Oryza sativa OSJNBa0071I20.6 – Os10g0170200 protein

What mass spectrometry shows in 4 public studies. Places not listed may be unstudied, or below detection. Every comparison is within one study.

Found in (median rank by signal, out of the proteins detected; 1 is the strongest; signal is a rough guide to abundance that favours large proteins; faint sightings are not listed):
  seed: #260 of 6000 (1 study)
  leaf: #560 of 7500 (3 studies, 79 to 650)
  seedling: #1200 of 4200 (1 study)

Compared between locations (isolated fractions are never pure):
  seed vs leaf, in Oryza sativa: 1.7x lower (n=3)